Homo sapiens MLPH – Melanophilin

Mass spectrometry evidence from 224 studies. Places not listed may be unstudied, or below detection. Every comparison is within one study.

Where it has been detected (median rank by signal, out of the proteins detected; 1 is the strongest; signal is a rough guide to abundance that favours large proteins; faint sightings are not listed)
iris	rank 380 of 2800 (1 study)
U-87 MG cells	rank 740 of 7400 (3 studies, 730 to 900)
SK-MEL-28 cells	rank 810 of 7000 (2 studies, 560 to 1100)
LN-229 cells	rank 340 of 1100 (1 study)
skin-derived mast cells	rank 660 of 4100 (1 study)
451Lu cells	rank 680 of 4000 (1 study)
ABC-1 cells	rank 710 of 3300 (1 study)
K029A cells	rank 1100 of 6600 (1 study)
pancreatic cancer cell lines	rank 960 of 3500 (1 study)
HCCLM3 cells	rank 1300 of 5800 (1 study)
semen	rank 710 of 1800 (1 study)
CFPAC-1 cells	rank 830 of 2300 (1 study)
RERF-LC-KJ cells	rank 990 of 3300 (1 study)
adipose tissue mast cells	rank 960 of 3000 (1 study)
MFM223 and MDA-MB-231 cells	rank 1600 of 6900 (1 study)
pancreatic tumor epithelium	rank 1100 of 3200 (1 study)
skin mast cells	rank 1200 of 2900 (1 study)
colon goblet cells	rank 1900 of 6800 (1 study)
H441 cells	rank 2100 of 7600 (3 studies, 1600 to 4300)
breast tumor	rank 1700 of 4600 (5 studies, 1100 to 4600)
sperm	rank 1300 of 2600 (5 studies, 530 to 4400)
BT-474 cells	rank 2000 of 5800 (4 studies, 1400 to 2900)
melanoma tumor	rank 1300 of 2700 (1 study)
MCF7 and T47D cells	rank 2200 of 7400 (1 study)
MNT-1 cells	rank 2000 of 5800 (2 studies, 1800 to 2100)
A549-ACE2 cells	rank 2000 of 5700 (1 study)
mammary xenograft tumor (Homo sapiens with Mus musculus)	rank 2400 of 8100 (1 study)
MCF-7 cells	rank 2000 of 5200 (24 studies, middle half 1400 to 2900)
esophagus	rank 2100 of 5800 (3 studies, 1900 to 2600)
HPAF-II cells	rank 1700 of 3800 (2 studies, 1000 to 2400)
A549-ACE2 cells (Homo sapiens with Severe acute respiratory syndrome-related coronavirus)	rank 2100 of 5700 (1 study)
SU.86.86 cells	rank 2500 of 7900 (1 study)
A549-ACE2 cells (Homo sapiens with Severe acute respiratory syndrome coronavirus 2)	rank 2200 of 5700 (1 study)
A549 cells (Homo sapiens with Simian adenovirus Y25 with Severe acute respiratory syndrome coronavirus 2)	rank 2300 of 6400 (1 study)
1321N1 cells	rank 3000 of 11000 (1 study)
A549 cells	rank 2300 of 6400 (25 studies, middle half 1900 to 3200)
A549 cells (Homo sapiens with Severe acute respiratory syndrome coronavirus 2)	rank 1900 of 4100 (4 studies, 1700 to 2400)
HPAC cells	rank 2300 of 6100 (1 study)
SK-BR-3 cells	rank 2300 of 5700 (2 studies, 1200 to 3400)
EGI-1 cells	rank 2300 of 5800 (1 study)
prostate	rank 1600 of 2500 (3 studies, 1200 to 1600)
GAMG cells	rank 2700 of 7000 (2 studies, 2500 to 2900)
pericytes (Homo sapiens with Severe acute respiratory syndrome coronavirus 2)	rank 2600 of 6500 (1 study)
pericytes	rank 2600 of 6500 (1 study)
SNU-423 cells	rank 2700 of 6600 (1 study)
WM239A cells	rank 2800 of 7200 (1 study)
EBC-1 cells	rank 2800 of 7100 (1 study)
pericytes (Homo sapiens with Human immunodeficiency virus 1 with Severe acute respiratory syndrome coronavirus 2)	rank 2700 of 6500 (1 study)
A549-hACE2 cells	rank 2800 of 6700 (1 study)
tear fluid	rank 1900 of 3200 (2 studies, 1700 to 2100)
UPMD2 cells	rank 1900 of 3200 (1 study)
transplanted colon organoids	rank 2400 of 4700 (1 study)
A549-hACE2 cells (Homo sapiens with Severe acute respiratory syndrome coronavirus 2)	rank 2900 of 6700 (1 study)
luminal progenitor cells	rank 2700 of 5800 (1 study)
prostate cancer organoids	rank 3000 of 7100 (1 study)
melanoma	rank 3000 of 7300 (1 study)
22Rv1 cells	rank 2600 of 5400 (4 studies, 1500 to 4000)
A549 cells (Homo sapiens with Human adenovirus C serotype 5)	rank 2700 of 5600 (1 study)
colon	rank 2500 of 4400 (3 studies, 2400 to 2700)
breast	rank 2900 of 5900 (1 study)
VCaP cells	rank 3000 of 6300 (2 studies, 2400 to 3600)
Capan-2 cells	rank 2700 of 4900 (1 study)
PSN1 cells	rank 3600 of 8900 (1 study)
BT40 cells	rank 2600 of 4600 (1 study)
MDA-MB-468 cells	rank 3500 of 8200 (2 studies, 2800 to 4200)
Ishikawa cells	rank 3300 of 6800 (1 study)
mesenchymal stem cells	rank 3200 of 6300 (1 study)
prostate cancer cells	rank 3400 of 7100 (3 studies, 600 to 4900)
MDA-MB-231 cells	rank 3300 of 6400 (9 studies, middle half 2200 to 3700)
colon mucosa	rank 2700 of 4200 (1 study)
hTERT RPE-1 cells	rank 3600 of 7800 (2 studies, 2800 to 4500)
A549 cells (Homo sapiens with Influenza A virus)	rank 3800 of 8600 (3 studies, 3500 to 6100)
mammary epithelial and breast cancer cell lines	rank 2800 of 4300 (1 study)
metastatic pancreatic ductal adenocarcinoma tumor	rank 3600 of 7000 (1 study)
MDA-MB-231-LM2 cells	rank 3200 of 5600 (1 study)
OE33 cells	rank 2900 of 4600 (2 studies, 2500 to 3400)
renal proximal tubular epithelial cells	rank 3800 of 7500 (1 study)
SW1990 cells	rank 3700 of 7000 (1 study)
PC-3 cells	rank 3700 of 6900 (5 studies, 2200 to 5200)
colorectal adenoma	rank 3200 of 5200 (2 studies, 3000 to 3400)
T47D cells	rank 3400 of 5600 (5 studies, 1700 to 3600)
renal proximal tubular epithelial cells (Homo sapiens with BK polyomavirus)	rank 3900 of 7500 (1 study)
SK-MEL-239 cells	rank 3200 of 4700 (1 study)
pancreatic stroma	rank 3400 of 5300 (1 study)
LS180 cells	rank 4900 of 11000 (1 study)
soleus muscle	rank 3700 of 5800 (1 study)
BT-20 cells	rank 4400 of 8100 (1 study)
TT cells	rank 4400 of 8100 (1 study)
KM12 cells	rank 4100 of 6700 (1 study)
LM2 cells	rank 4300 of 7400 (1 study)
colon organoids	rank 4300 of 7400 (1 study)
SK-MEL-2 cells	rank 4600 of 8000 (1 study)
BT-549 cells	rank 4300 of 7000 (3 studies, 1900 to 4600)
iPSC-derived retinal pigment epithelium	rank 4500 of 7600 (1 study)
BLM cells	rank 4600 of 7700 (1 study)
lung	rank 4000 of 5800 (5 studies, 920 to 4100)
SK-MEL-147 cells	rank 4800 of 8000 (1 study)
MIA PaCa-2 cells	rank 4400 of 6800 (3 studies, 3200 to 5500)
Hep3B2.1-7 cells	rank 4500 of 6600 (1 study)
induced pluripotent stem cells	rank 5000 of 7900 (1 study)
HCT116 cells	rank 5300 of 9000 (3 studies, 4100 to 5900)
patient-derived tumoroids	rank 4600 of 6600 (1 study)
colorectal tumor	rank 5700 of 10000 (1 study)
HT-29 cells	rank 5500 of 9100 (3 studies, 2200 to 6000)
bone marrow mesenchymal stem cells	rank 4800 of 7100 (1 study)
HEK293 cells	rank 6000 of 11000 (1 study)
PANC-1 cells	rank 5100 of 7800 (1 study)
urothelial cells (Homo sapiens with BK polyomavirus)	rank 5000 of 7500 (1 study)
MCF10A cells	rank 5300 of 8400 (2 studies, 4500 to 6200)
HFFF-TERT fibroblasts (Homo sapiens with human cytomegalovirus)	rank 5000 of 7300 (1 study)
Huh7 cells	rank 6100 of 11000 (1 study)
urothelial cells	rank 5200 of 7500 (1 study)
MEL202 R625G-DEG cells	rank 5400 of 7900 (1 study)
IMR-90 cells	rank 5900 of 8800 (1 study)
head and neck squamous cell carcinoma tumor	rank 6200 of 9200 (1 study)
kidney tubular epithelial cells	rank 6300 of 9200 (1 study)

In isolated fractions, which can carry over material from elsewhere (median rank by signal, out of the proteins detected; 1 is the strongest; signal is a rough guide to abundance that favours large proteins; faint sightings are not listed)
seminal plasma, extracellular vesicles	rank 35 of 2200 (1 study)
urine, extracellular vesicles	rank 470 of 1700 (1 study)
pancreatic cancer cell lines, cell surface	rank 750 of 3600 (1 study)
A549 cells, late endosomes (Homo sapiens with Influenza A virus)	rank 1100 of 7200 (1 study)
A549 cells, early endosomes (Homo sapiens with Influenza A virus)	rank 2200 of 7400 (1 study)

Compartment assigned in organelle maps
nucleus (UniProt gives cytoplasm)	NCI-H1568 cells

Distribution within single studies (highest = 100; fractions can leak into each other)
pleura cancer cell lines 100, prostate cancer cell lines 93, skin cancer cell lines 78, central nervous system cancer cell lines 57, down to soft tissue cancer cell lines 6
LCC2 cells 100, MCF7 cells 93, SK-BR-3 cells 76, BT-549 cells 70, down to HCC1569 cells 29
HCC1419 cells 100, MCF7 cells 45, T47D cells 29, MDA-MB-157 cells 26, down to HCC38 cells 17
MDA-MB-453 cells 100, MDA-MB-468 cells 44, SUM185PE cells 42, BT-549 cells 40, down to HCC2157 cells 18
G-361 cells 100, SK-MEL-1 cells 64, SK-MEL-3 cells 48, SH-4 cells 45, down to RPMI-7951 cells 10
SU.86.86 cells 100, TT cells 31
PH5CH hepatocytes 100, SNU-387 cells 78, PLC/PRF/5 cells 72, HuH-1 cells 33, down to HepG2 cells 9
MCF7 cells 100, SK-MEL-2 cells 23, BLM cells 20, SK-MEL-147 cells 19, down to LPS141 cells 8
HPAC cells 100, SW1990 cells 39, PANC-1 cells 21, MIA PaCa-2 cells 14, down to Panc 10.05 cells 4
MCF7 cells 100, A549 cells 68, GAMG cells 25, LNCaP cells 3, down to HEK293 cells 1
PH5CH-LTm cells 100, PH5CM-LTb1 cells 67, PH5CH cells 52, SNU-387 cells 41, down to HepG2 cells 5

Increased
human 22Rv1 prostate cancer cells vs human RWPE-1 benign prostate epithelial cells | 22Rv1 prostate cancer cells vs benign RWPE-1 cells, both in MEM | 3.4× (n=3)
human A375 melanoma cells | gemcitabine (20 nM, 24 h) vs untreated | 1.5× (n=3)
human A549 cells | NS1 G184R vs NS1 G184 virus (S103/I106 background) | 2.4× (n=6)
human A549 cells | NS1 G184R vs NS1 G184 virus (F103/M106 background) | 2.2× (n=6)
human A549 cells | NS1 G184R vs NS1 G184 virus (dsRNA-binding mutant, F103/M106 background) | 2.9× (n=6)
human BT-549 breast cancer cells vs human MCF-10A breast epithelial cells | BT-549 triple-negative breast cancer cells vs non-tumorigenic MCF-10A cells | 1.9× (n=9)
differentiated epithelial cells of human colon organoids grown in vitro vs stem cells of human colon organoids grown in vitro | differentiated cells vs stem cells | 2× (n=3)
goblet cells of human colon organoids grown in vitro vs stem cells of human colon organoids grown in vitro | goblet cells vs stem cells | 2.2× (n=3)
cultured human cells | STM METTL3 inhibitor vs DMSO | 1.7× (n=4)
esophageal biopsies from humans | Barrett's esophagus vs normal esophagus | 2× (n=5)
microdissected parenchymal regions of pancreas from pancreatic ductal adenocarcinoma patients | neoplastic parenchyma vs histologically healthy acinar parenchyma | 12× (n=9)
human HMC3 microglial cells | Torin2 (24 h) vs DMSO | 4.7× (n=3)
human IMR90 lung fibroblasts | 8 uM Bortezomib (4 h) vs untreated, proliferative cells | 1.5× (n=4)
human IMR90 lung fibroblasts | 8 uM Bortezomib (4 h) vs untreated, senescent cells | 1.6× (n=4)
human LNCaP cells grown in charcoal-stripped serum medium | 10 nM R1881 vs ethanol vehicle | 4× (n=3)
cytosolic fraction of human MB135 myoblasts with inducible PABPN1 Ala16 | doxycycline-induced expanded PABPN1 (Ala16) vs vehicle | 2× (n=3)
human MCF10A cells | TGF-β1 (10 days) vs untreated | 1.6× (n=2)
human MDA-MB-231 breast cancer cells vs human MCF-10A breast epithelial cells | MDA-MB-231 triple-negative breast cancer cells vs non-tumorigenic MCF-10A cells | 5× (n=9)
human MDA-MB-231 triple-negative breast cancer cells | radioresistant vs parental (radiosensitive) | 1.8× (n=3)
human PC3 prostate cancer cells vs human RWPE-1 benign prostate epithelial cells | PC3 prostate cancer cells vs benign RWPE-1 cells, both in MEM | 4.4× (n=3)
human SK-MEL-2 melanoma cells | CDS2 knockout vs control sgRNA | 1.6× (n=4)
human VCaP prostate cancer cells after 2 days in hormone-deprived medium | 1 nM R1881 for 28 h vs DMSO | 1.5× (n=3)

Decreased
human 22Rv1 prostate cancer cells | long-term zinc treatment vs untreated | 2.6× (n=3)
human 22Rv1 prostate cancer cells | PeS-9 (4 µM, 48 h) vs DMSO vehicle | 2.2× (n=3)
human A375 melanoma cells | vemurafenib (24 h) vs untreated | quantified only in untreated (n=3)
human A549 lung carcinoma cells (lysate) | actinomycin D + nutlin-3a vs untreated | 4.6× (n=3)
human A549 cells | PR8 wild-type influenza A virus infection vs mock | 14× (n=6)
human A549 cells | PR8 virus with NS1 F103/M106 infection vs mock | 11× (n=6)
human A549 lung adenocarcinoma cells pre-treated with interferon alpha | RTCB knockout vs non-targeting control, both pre-treated with interferon alpha | 1.5× (n=4)
human A549 lung epithelial cells | A. baumannii outer membrane vesicles (100 μg/ml, 3 h) vs PBS | 1.9× (n=5)
human A549 cells | influenza A virus infection (18 h) vs mock | 2.9× (n=3)
human A549-ACE2 cells | DZNep vs vehicle, mock-infected | 1.5× (n=4)
human A549-ACE2 cells | DZNep vs vehicle, SARS-CoV infected | 1.5× (n=4)
human Calu-3 lung adenocarcinoma cells | ancestral SARS-CoV-2 (3 days) vs not infected | 1.4× (n=3)
human Calu-3 lung adenocarcinoma cells | alpha variant SARS-CoV-2 (3 days) vs not infected | 1.5× (n=3)
human Calu-3 lung adenocarcinoma cells | ancestral SARS-CoV-2 (7 days) vs UV-inactivated ancestral virus | 1.4× (n=3)
human Calu-3 lung adenocarcinoma cells | ancestral SARS-CoV-2 (7 days) vs not infected | 1.5× (n=3)
human Calu-3 lung adenocarcinoma cells | alpha variant SARS-CoV-2 (7 days) vs not infected | 1.7× (n=3)
colorectal carcinoma tissue vs colorectal adenoma tissue | colorectal cancer vs adenoma | 2× (n=30)
cultured human cells | covalent PIN1 inhibitor CL41 vs DMSO | 1.9× (n=2)
cultured human cells | covalent PIN1 inhibitor CL71 vs DMSO | 1.5× (n=2)
embryoid bodies differentiated from human hi12 iPSCs vs human hi12 induced pluripotent stem cells | embryoid bodies vs iPSCs | 4.4× (n=3)
human HCC827 lung adenocarcinoma cells | gefitinib-resistant HCC827/GR vs parental HCC827 | quantified only in HCC827 parental (n=3)
human HCT116 colorectal cancer cells | BRG1 knockout after 8 months vs early time point | 1.5× (n=2)
human embryonic stem cell-derived skeletal muscle myotubes (GENEA016 line) differentiated in culture | testosterone, follistatin and myokine cocktail combined vs untreated | 1.9× (n=3)
human embryonic stem cell-derived skeletal muscle myotubes (GENEA016 line) differentiated in culture | follistatin vs untreated | 2.6× (n=3)
human HFFF-TERT fibroblasts | vaccinia virus vs mock, both with AraC for 6 h | 1.4× (n=3)
proliferative early-passage human IMR90 lung fibroblasts | Inflachromene (5 days) vs untreated | 2.8× (n=3)
proliferative early-passage human IMR90 lung fibroblasts | DMAG-17 (3 days) vs untreated | 1.8× (n=3)
human induced pluripotent stem cells 201B7 vs human dermal fibroblasts HDF1388 in culture | iPSC 201B7 vs parental dermal fibroblasts | 3.3× (n=3)
human K029A melanoma cells | chronic BRAF-inhibitor resistant vs parental, both DMSO-treated | 17× (n=3)
immortalized human KM155C25 skeletal muscle satellite cells | differentiation day 1 (24 h) vs proliferating myoblasts (day -1) | 1.6× (n=3)
immortalized human KM155C25 skeletal muscle satellite cells | differentiation day 2 (48 h) vs proliferating myoblasts (day -1) | 1.8× (n=3)
immortalized human KM155C25 skeletal muscle satellite cells | differentiation day 3 (72 h) vs proliferating myoblasts (day -1) | 2.1× (n=3)
immortalized human KM155C25 skeletal muscle satellite cells | differentiation day 4 (96 h) vs proliferating myoblasts (day -1) | 2.1× (n=3)
human LNCaP cells | compound T (48 h) vs DMSO | 6.8× (n=3)
surgically resected lung tissue from lung adenocarcinoma patients | lung adenocarcinoma vs matched adjacent normal lung | 4.6× (n=22)
human LX2 hepatic stellate cells | A-83-01 vs no inhibitor, both with TGFb | 1.8× (n=3)
human MCF-7 breast cancer cells | Melbourne Medium vs conventional DMEM, both in 2D culture | 1.7× (n=4)
human MCF-7 breast cancer cells | human plasma-like medium vs conventional DMEM, both in 2D culture | 1.6× (n=4)
human MCF-7 cells | alpelisib (6 h) vs vehicle | 1.3× (n=3)
human MCF7 breast cancer cells | tamoxifen-resistant (TAMR) vs parental, both serum-starved and unstimulated | 2.5× (n=3)
human MDA-MB-231 breast cancer cells | WEHI-092 (10 µM, 24 h) vs DMSO | 2.6× (n=5)
human MDA-MB-231 breast cancer cells | WEHI-092 (10 µM, 24 h) vs DMSO | 1.7× (n=4)
human MDA-MB-231 breast cancer cells | WEHI-092 (6 h) vs DMSO | 3.6× (n=5)
human MDA-MB-231 breast cancer cells | WEHI-092 (24 h) vs DMSO | 2.6× (n=5)
human mesenchymal stem cells during induced adipogenic differentiation | day 2 vs day 0 of adipogenic induction, no inhibitor | 3× (n=3)
human MiaPaCa-2 pancreatic cancer cells | FT709 (10 µM, 24 h) vs DMSO | 1.6× (n=6)
human MiaPaCa-2 pancreatic cancer cells | WEHI-092 (10 µM, 24 h) vs DMSO | 1.6× (n=5)
human NCI-H1944 lung adenocarcinoma cells | IFN-γ (24 h) vs no IFN-γ, both with negative control siRNA | 1.4× (n=3)
human NCI-H1944 lung adenocarcinoma cells | IFN-γ (48 h) vs no IFN-γ, both with negative control siRNA | 1.7× (n=3)
human NCI-H1944 lung adenocarcinoma cells | IFN-γ (24 h) vs no IFN-γ, both with PTP4A1 siRNA | 1.5× (n=3)
human NCI-H1944 lung adenocarcinoma cells | IFN-γ (48 h) vs no IFN-γ, both with PTP4A1 siRNA | 1.4× (n=3)
human NCI-H660 cells | compound T (48 h) vs DMSO | quantified only in H660 DMSO (n=3)
human OE33 oesophageal adenocarcinoma cells | radioresistant OE33R vs parental radiosensitive OE33P | 2× (n=4)
human OMM2.5 uveal melanoma cells expressing Cas9 with a doxycycline-inducible CDS2 sgRNA | doxycycline-induced CDS2 knockout vs DMSO vehicle | 1.5× (n=3)
human PANC-1 pancreatic carcinoma cells | vvDD-IL15 vaccinia virus infection vs mock | 1.4× (n=4)
human PANC-1 pancreatic carcinoma cells | vvDD-IL2 vaccinia virus infection vs mock | 1.4× (n=4)
human PANC-1 pancreatic cancer cells | RMC-7977 (24 h) vs DMSO | 1.9× (n=3)
human PANC-1 pancreatic cancer cells | RMC-7977 (168 h) vs DMSO | 3.2× (n=3)
human pancreatic ductal adenocarcinoma cells | sotorasib (3 days) vs DMSO | 2.7× (n=3)
human pancreatic ductal adenocarcinoma cells | sotorasib (5 days) vs DMSO | 2.2× (n=3)
human PC3 cells | compound T (48 h) vs DMSO | 4.1× (n=3)
orthotopic tumours from human LNCaP prostate cancer cells grown in the prostate of male nude mice | castration-resistant LNCaP-AI vs hormone-naive LNCaP tumours | 4.6× (n=3)
human PSN1 pancreatic cancer cells | JNJ-64619178 plus indisulam (96 h) vs DMSO | 1.7× (n=8)
human induced pluripotent stem cell-derived retinal pigment epithelium monolayers | 48 h after enzymatic dissociation vs undissociated monolayer | 1.4× (n=3)
human SH-SY5Y neuroblastoma cells | differentiation for 10 days vs undifferentiated, wild type | 2.6× (n=3)
human SK-BR-3 breast cancer cells | lapatinib plus human serum vs lapatinib alone | 1.5× (n=2)

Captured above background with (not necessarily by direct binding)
anti-V5 pull-downs from human A549 cells | BLTP3A-V5 pull-down vs untagged parental control pull-down | 2.1× (n=3)
anti-AAK1 immunoprecipitates from human hTERT RPE1 cells | anti-AAK1 IP from wild-type vs AAK1 knockout cells | 4.6× (n=4)
primary high-grade serous ovarian cancer cells derived from patient ascites and cultured ex vivo | 3D spheres enriched for cancer stem cells vs adherent 2D culture | 1.8× (n=10)

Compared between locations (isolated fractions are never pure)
Homo sapiens A549 cells | late vs early endosomes, infected without amphotericin B | 2.7× higher (n=3)
Homo sapiens foreskin fibroblasts | nuclear vs cytoplasmic fraction, mock-infected | 2.1× higher (n=3)
Homo sapiens | HepG2 cells vs PH5CH hepatocytes | 11× lower (n=3)
Homo sapiens | HLE cells vs PH5CH hepatocytes | 3.5× lower (n=3)
Homo sapiens | MCF-7 vs HEK293 cells | 20× higher (n=3)

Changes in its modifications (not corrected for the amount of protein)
S159 phosphorylation (Q9BV36): orthotopic xenograft tumours of human HPAF-II pancreatic cancer cells in NSG mice | ETC-159 (56 h) vs vehicle | 2.2× higher (n=5)
S162 phosphorylation (Q9BV36): human retinal pigment epithelial cells | okadaic acid vs untreated | 1.4× lower (n=3)
S162 phosphorylation (Q9BV36): orthotopic xenograft tumours of human HPAF-II pancreatic cancer cells in NSG mice | ETC-159 (56 h) vs vehicle | 2× higher (n=5)
S191 phosphorylation (Q9BV36): human skin-derived mast cells cultured from skin | SCF (8 min) vs untreated | quantified only in SCF 8 min (n=3)
S191 phosphorylation (Q9BV36): human WM239a melanoma cells stably expressing BRAF V600E | trametinib (1 µM, 2 h) vs DMSO | 5× lower (n=4)
S191 phosphorylation (Q9BV36): human WM239a melanoma cells stably transfected with empty vector | 100 nM trametinib (2 h) vs DMSO | 4.7× lower (n=4)
S201 phosphorylation (Q9BV36): human MCF7 breast cancer cells | tamoxifen-resistant (TAMR) vs parental, both serum-starved and unstimulated | 4.1× lower (n=3)
S223 phosphorylation (Q9BV36): human pancreatic ductal adenocarcinoma cells | copanlisib plus subasumstat (24 h) vs vehicle control (24 h) | 2× higher (n=3)
S226 phosphorylation (Q9BV36): human pancreatic ductal adenocarcinoma cells | copanlisib plus subasumstat (24 h) vs vehicle control (24 h) | 1.9× higher (n=3)
S226 phosphorylation (Q9BV36): human retinal pigment epithelial cells | okadaic acid vs untreated | 3.8× higher (n=3)
S231 phosphorylation (Q9BV36): human pancreatic ductal adenocarcinoma cells | copanlisib plus subasumstat (24 h) vs vehicle control (24 h) | 2× higher (n=3)
S252 phosphorylation (Q9BV36): human pancreatic ductal adenocarcinoma cells | copanlisib plus subasumstat (24 h) vs vehicle control (24 h) | 2.1× higher (n=3)
S266 phosphorylation (Q9BV36): human NCI-H358 lung cancer cells | MRTX1257 (24 h) vs DMSO | 2× lower (n=4)
S266 phosphorylation (Q9BV36): human NCI-H358 lung cancer cells | MRTX1257 (72 h) vs DMSO | 1.7× lower (n=4)
S266 phosphorylation (Q9BV36): human MCF7 breast cancer cells | tamoxifen-resistant (TAMR) vs parental, both serum-starved and unstimulated | 5.1× lower (n=3)
S266 phosphorylation (Q9BV36): human ML-1 cells | 10% serum (10 min) vs untreated | 2.1× lower (n=4)
S314 phosphorylation (Q9BV36): human OVCAR5 ovarian cancer cells | cisplatin for 24 h vs untreated, V5-CT45 cells | 2.9× higher (n=4)
S337 phosphorylation (Q9BV36): human cardiac myocytes (HCM) in culture | 10% serum (10 min) vs untreated | 1.7× higher (n=4)
S337 phosphorylation (Q9BV36): human DLD-1 cells | 10% serum (10 min) vs untreated | 2.5× higher (n=4)
S337 phosphorylation (Q9BV36): human foreskin fibroblast HFF-1 cells | monkeypox virus infection (12 h) vs mock | 2× higher (n=5)
S337 phosphorylation (Q9BV36): human MIA PaCa-2 pancreatic cancer cells | MRTX1257 (24 h) vs DMSO | 2.4× lower (n=4)
S337 phosphorylation (Q9BV36): human ML-1 cells | 10% serum (10 min) vs untreated | 2.1× higher (n=4)
S337 phosphorylation (Q9BV36): human OVCAR5 ovarian cancer cells | cisplatin for 24 h vs untreated, V5 control cells | 1.9× lower (n=4)
S337 phosphorylation (Q9BV36): human OVCAR5 ovarian cancer cells | cisplatin for 24 h vs untreated, V5-CT45 cells | 3× lower (n=4)
S337 phosphorylation (Q9BV36): human retinal pigment epithelial cells | okadaic acid vs untreated | 1.5× higher (n=3)
S337 phosphorylation (Q9BV36): human skin-derived mast cells cultured from skin | SCF (8 min) vs untreated | 3.7× higher (n=3)
S337 phosphorylation (Q9BV36): human skin-derived mast cells cultured from skin | SCF (30 min) vs untreated | 4× higher (n=3)
S337 phosphorylation (Q9BV36): human skin-derived mast cells cultured from foreskin tissue | SCF (8 min) vs untreated | 3.7× higher (n=3)
S337 phosphorylation (Q9BV36): human skin-derived mast cells cultured from foreskin tissue | SCF (30 min) vs untreated | 4× higher (n=3)
S337 phosphorylation (Q9BV36): human U251 glioblastoma cells | 10 µM ALGERNON (72 h) vs untreated | 1.8× higher (n=4)
S463 phosphorylation (Q9BV36): human pancreatic ductal adenocarcinoma cells | copanlisib plus subasumstat (24 h) vs vehicle control (24 h) | 1.9× higher (n=3)
S463 phosphorylation (Q9BV36): orthotopic xenograft tumours of human HPAF-II pancreatic cancer cells in NSG mice | ETC-159 (56 h) vs vehicle | 2.9× higher (n=5)
S484 phosphorylation (Q9BV36): human DLD-1 cells | 10% serum (10 min) vs untreated | 1.9× lower (n=4)
S484 phosphorylation (Q9BV36): human retinal pigment epithelial cells | okadaic acid vs untreated | 1.3× higher (n=3)
S510 phosphorylation (Q9BV36): human cardiac myocytes (HCM) in culture | 10% serum (10 min) vs untreated | 2.8× lower (n=4)
S510 phosphorylation (Q9BV36): human ML-1 cells | 10% serum (10 min) vs untreated | 2.9× higher (n=4)
S510 phosphorylation (Q9BV36): human OVCAR5 ovarian cancer cells | cisplatin for 24 h vs untreated, V5 control cells | 5.9× lower (n=4)
S510 phosphorylation (Q9BV36): human skin-derived mast cells cultured from skin | SCF (30 min) vs untreated | 1.6× higher (n=3)
S510 phosphorylation (Q9BV36): human skin-derived mast cells cultured from foreskin tissue | SCF (30 min) vs untreated | 1.6× higher (n=3)
S552 phosphorylation (Q9BV36): human OVCAR5 ovarian cancer cells | cisplatin for 24 h vs untreated, V5-CT45 cells | 2.8× lower (n=4)
S552 phosphorylation (Q9BV36): human retinal pigment epithelial cells | USP7 inhibitor (2 h) vs untreated | 1.3× higher (n=3)
S552 phosphorylation (Q9BV36): human retinal pigment epithelial cells | USP7 inhibitor (4 h) vs untreated | 1.3× higher (n=2)
S552 phosphorylation (Q9BV36): human skin-derived mast cells cultured from skin | SCF (8 min) vs untreated | 4.4× higher (n=3)
S554 phosphorylation (Q9BV36): human PANC-1 pancreatic carcinoma cells | vvDD-IL2 vaccinia virus infection vs mock | 1.6× lower (n=4)
S574 phosphorylation (Q9BV36): human BT-474 cells | 10% serum (10 min) vs untreated | 1.9× lower (n=4)
S574 phosphorylation (Q9BV36): human RPE1 epithelial cells | DYRK1B-SFB overexpression (doxycycline, 36 h) vs DYRK1B control line | 1.5× higher (n=2)
S574 phosphorylation (Q9BV36): human RPE-1 retinal pigment epithelial cells | kinase-dead DYRK1A(K188R)-SFB vs wild-type DYRK1A-SFB overexpression | 2.3× lower (n=4)
T165 phosphorylation (Q9BV36): orthotopic xenograft tumours of human HPAF-II pancreatic cancer cells in NSG mice | ETC-159 (56 h) vs vehicle | 2× higher (n=5)
T205 phosphorylation (Q9BV36): human MCF7 breast cancer cells | EGF 5 nM (10 min) vs unstimulated in TAMR cells | 29× higher (n=3)
T228 phosphorylation (Q9BV36): human pancreatic ductal adenocarcinoma cells | copanlisib plus subasumstat (24 h) vs vehicle control (24 h) | 2× higher (n=3)
T228 phosphorylation (Q9BV36): human skin-derived mast cells cultured from skin | SCF (30 min) vs untreated | 1.8× lower (n=3)
T228 phosphorylation (Q9BV36): human skin-derived mast cells cultured from foreskin tissue | SCF (30 min) vs untreated | 1.8× lower (n=3)
T457 phosphorylation (Q9BV36): human pancreatic ductal adenocarcinoma cells | copanlisib plus subasumstat (24 h) vs vehicle control (24 h) | 1.9× higher (n=3)
T458 phosphorylation (Q9BV36): orthotopic xenograft tumours of human HPAF-II pancreatic cancer cells in NSG mice | ETC-159 (56 h) vs vehicle | 2.9× higher (n=5)